== Toxoplasma gondii Uncharacterized protein (TGGT1_297810) ==

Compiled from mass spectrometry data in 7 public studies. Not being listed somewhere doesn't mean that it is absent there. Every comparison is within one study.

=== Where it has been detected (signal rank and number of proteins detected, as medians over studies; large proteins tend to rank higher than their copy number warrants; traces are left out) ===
- cultured cells	rank 370 of 2600 (1 study)
- tachyzoites	rank 520 of 4400 (3 studies, 300 to 590)

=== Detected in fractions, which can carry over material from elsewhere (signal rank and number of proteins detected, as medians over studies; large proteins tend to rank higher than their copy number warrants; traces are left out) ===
- tachyzoites, cytoskeleton	rank 110 of 980 (1 study)

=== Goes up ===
- cultured human cells | Toxoplasma gondii infection vs uninfected | quantified only in infected (n=6)
- Toxoplasma gondii tachyzoites (RH dKU80 background) complemented with TgPRO, grown in human fibroblasts and isolated | 1% oxygen vs 21% oxygen, in parasites with wild-type TgPRO | 1.5x (n=3)
- Toxoplasma gondii tachyzoites (RH dKU80 background) complemented with TgPRO, grown in human fibroblasts and isolated | 1% oxygen vs 21% oxygen, in parasites with RNA-binding-deficient TgPRO mutant | 1.4x (n=3)